**Ribonuclease (LOC100809534), Glycine max**

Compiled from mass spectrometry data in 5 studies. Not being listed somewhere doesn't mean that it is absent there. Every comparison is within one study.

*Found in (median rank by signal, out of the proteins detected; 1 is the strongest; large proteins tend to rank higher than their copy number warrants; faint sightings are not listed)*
root | no. 880 of 5500 (1 study)
seed | no. 1300 of 3500 (1 study)
leaf | no. 2500 of 7200 (1 study)
alternative protein food | no. 2100 of 4300 (1 study)
radicle | no. 1800 of 3100 (1 study)